SM 42:2;O3

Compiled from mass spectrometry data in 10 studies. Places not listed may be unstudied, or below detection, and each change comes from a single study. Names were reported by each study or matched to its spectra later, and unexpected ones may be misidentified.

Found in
  blood plasma (Homo sapiens)	1 study
  tongue (Homo sapiens)	1 study
  aortic valve (Homo sapiens)	1 study
  MIA PaCa-2 cells (Homo sapiens)	1 study
  blood (Homo sapiens)	1 study
  adrenal gland (Mus musculus)	1 study
  brown adipose tissue (Mus musculus)	1 study
  kidney (Mus musculus)	1 study
  small intestine (Mus musculus)	1 study
  white adipose tissue (Mus musculus)	1 study
  blood plasma (Mus musculus)	1 study
  CD8+ T cells (Mus musculus)	1 study
  liver (Mus musculus)	1 study
  brain (Mus musculus)	1 study
  cultured cells (Mycoplasma mycoides)	1 study

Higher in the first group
  fibrotic vs mildly diseased section — tricuspid aortic valve tissue from female patients with fibro-calcific aortic valve disease — 2.4× (n=6)
  calcific vs mildly diseased section — tricuspid aortic valve tissue from female patients with fibro-calcific aortic valve disease — 2.4× (n=6)
  phosphoethanolamine (1 day) vs control medium — activated OT-I CD8+ T cells from mice expanded in culture — 5.2× (n=5)
  phosphoethanolamine (3 days) vs control medium — activated OT-I CD8+ T cells from mice expanded in culture — 6.1× (n=5)
  phosphoethanolamine (5 days) vs control medium — activated OT-I CD8+ T cells from mice expanded in culture — 6.8× (n=5)